== Plasmodium falciparum PF3D7_0211800, asparagine--tRNA ligase ==

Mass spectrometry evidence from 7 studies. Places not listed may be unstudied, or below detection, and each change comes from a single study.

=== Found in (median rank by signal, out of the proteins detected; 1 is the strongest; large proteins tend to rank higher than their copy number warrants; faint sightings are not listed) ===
asexual blood stage (Plasmodium falciparum with Homo sapiens)	#300 of 5900 (1 study)
cultured cells	#360 of 3800 (2 studies, 310 to 420)
stage V gametocytes	#430 of 2300 (1 study)
cultured cells (Plasmodium falciparum with Homo sapiens)	#860 of 2500 (1 study)
gametocytes	#1200 of 4300 (1 study)

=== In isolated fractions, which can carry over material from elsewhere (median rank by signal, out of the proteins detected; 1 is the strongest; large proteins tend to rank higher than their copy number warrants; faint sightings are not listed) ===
gametocytes, 45-60% sucrose fraction	#330 of 1700 (1 study)
gametocytes, 25-35% sucrose fraction	#410 of 1600 (1 study)

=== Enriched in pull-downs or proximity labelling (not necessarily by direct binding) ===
PfAP2-P-3HA pull-down vs control pull-down — anti-HA immunoprecipitates from Plasmodium falciparum DiCre clone II3 parasites in human erythrocytes at 16 h post-invasion — 3-fold (n=3)